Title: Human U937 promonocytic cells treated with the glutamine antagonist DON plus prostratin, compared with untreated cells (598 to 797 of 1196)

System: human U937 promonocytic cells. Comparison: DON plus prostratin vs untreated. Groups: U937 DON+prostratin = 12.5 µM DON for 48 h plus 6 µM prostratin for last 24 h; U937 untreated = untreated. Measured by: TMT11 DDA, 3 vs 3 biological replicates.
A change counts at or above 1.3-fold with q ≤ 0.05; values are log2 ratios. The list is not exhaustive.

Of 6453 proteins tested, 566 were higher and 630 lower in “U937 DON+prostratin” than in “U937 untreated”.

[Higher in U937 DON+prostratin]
  GALNT1; +0.5
  DDT; +0.5
  GSN; +0.5
  IDH2; +0.5
  EMC3; +0.5
  LAT2; +0.5
  SLC25A11; +0.5
  SLC29A3; +0.5
  PIP4P1; +0.5
  MVP; +0.5
  MAGT1; +0.5
  MFSD10; +0.5
  GMFG; +0.5
  TMEM63A; +0.5
  USE1; +0.5
  H1-3; +0.5
  COX6C; +0.5
  PTDSS2; +0.5
  LPCAT3; +0.5
  MESD; +0.5
  AMDHD2; +0.5
  CLK1; +0.5
  ATP5PO; +0.5
  NDUFAF4; +0.5
  MOV10; +0.5
  GCAT; +0.5
  ECH1; +0.5
  RPN1; +0.5
  CCDC47; +0.5
  CMPK2; +0.5
  CCDC97; +0.5
  ZMYND11; +0.5
  HNRNPR; +0.5
  ACTB; +0.5
  MRPS17; +0.5
  MOGS; +0.5
  TES; +0.5
  CD58; +0.5
  KIF3B; +0.5
  FAM234B; +0.5
  GNB1; +0.5
  PLAUR; +0.5
  MYO18A; +0.5
  MVB12A; +0.5
  AGK; +0.5
  GK; +0.5
  ATP5IF1; +0.5
  TRPM7; +0.5
  PRDX3; +0.5
  RMND1; +0.5
  PTPRE; +0.5
  ACOT13; +0.5
  KGD4; +0.5
  RGS18; +0.5
  PARS2; +0.5
  TMEM192; +0.5
  CD82; +0.5
  DTWD1; +0.5
  NADK2; +0.5
  PCYOX1; +0.5
  POGLUT3; +0.5
  COMT; +0.5
  MANF; +0.5
  TMEM214; +0.5
  DENND1B; +0.5
  MCCC1; +0.5
  HACD2; +0.5
  SMARCA5; +0.5
  BCL2L1; +0.5
  ADAM17; +0.5
  PACS1; +0.5
  VKORC1; +0.5
  RAB21; +0.5
  ATP5F1B; +0.5
  SNX15; +0.5
  PI4K2A; +0.5
  CENPB; +0.5
  AK9; +0.5
  TMEM126A; +0.5
  LPP; +0.5
  GSTK1; +0.5
  LNPK; +0.5
  SPRYD4; +0.4
  PRUNE1; +0.4
  MGST2; +0.4
  ETFA; +0.4
  LONP1; +0.4
  RUSF1; +0.4
  LPIN1; +0.4
  CERS5; +0.4
  COMMD1; +0.4
  SLC35A4; +0.4
  STK11; +0.4
  GNG10; +0.4
  LAMP2; +0.4
  PAFAH2; +0.4
  TMED5; +0.4
  MYO1F; +0.4
  ARHGAP25; +0.4
  COX11; +0.4

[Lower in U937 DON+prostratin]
  SSBP4; -0.6
  RPL29; -0.6
  STX10; -0.6
  MFAP1; -0.6
  EIF4G1; -0.6
  PPP1R14B; -0.6
  SYF2; -0.6
  MYO18B; -0.6
  PTPRC; -0.6
  PYROXD1; -0.6
  GABARAP; -0.6
  GTPBP10; -0.5
  RPS28; -0.5
  CRYBG1; -0.5
  DAP; -0.5
  DAB2; -0.5
  APC; -0.5
  CDK12; -0.5
  RTF2; -0.5
  BOP1; -0.5
  RIMOC1; -0.5
  APBB2; -0.5
  MRPL34; -0.5
  HMX3; -0.5
  WWP2; -0.5
  COX7B; -0.5
  H2BC26; -0.5
  STUB1; -0.5
  RPL27; -0.5
  TBC1D14; -0.5
  CEP55; -0.5
  SPN; -0.5
  NBDY; -0.5
  MYBBP1A; -0.5
  DHX37; -0.5
  RPL18; -0.5
  SPTBN1; -0.5
  HMG20B; -0.5
  SORL1; -0.5
  IL2RG; -0.5
  RPS10; -0.5
  UIMC1; -0.5
  RPL37A; -0.5
  RPL7A; -0.5
  BRD9; -0.5
  DAG1; -0.5
  SPART; -0.5
  HSPBP1; -0.5
  RPL31; -0.5
  TPK1; -0.5
  ABT1; -0.5
  FLI1; -0.5
  UBA52; -0.5
  CCND3; -0.5
  GBP5; -0.5
  RPS15A; -0.5
  RPL12; -0.5
  DDX10; -0.5
  CHTOP; -0.5
  UCK2; -0.5
  ITGA4; -0.5
  RPS21; -0.5
  HDGFL2; -0.5
  ATF2; -0.5
  NOB1; -0.5
  ATP6AP2; -0.5
  DDA1; -0.5
  STAT2; -0.5
  DVL3; -0.5
  SDE2; -0.5
  ZNF516; -0.5
  EIF3A; -0.5
  RPL7L1; -0.5
  RPS16; -0.5
  LGALS7; -0.5
  SNUPN; -0.5
  KDM8; -0.5
  HDAC2; -0.5
  MBNL1; -0.5
  UTP25; -0.5
  PYCR2; -0.5
  RO60; -0.5
  RPL3; -0.5
  E2F4; -0.5
  DYM; -0.5
  RPS27; -0.5
  TPI1; -0.5
  ZNHIT3; -0.5
  HDAC1; -0.5
  C11orf98; -0.5
  MTREX; -0.5
  RPL34; -0.5
  EEF2; -0.5
  NAGLU; -0.5
  CHMP4B; -0.5
  DDX24; -0.5
  PDCL3; -0.5
  ORC6; -0.5
  KDM3B; -0.5
  SNW1; -0.5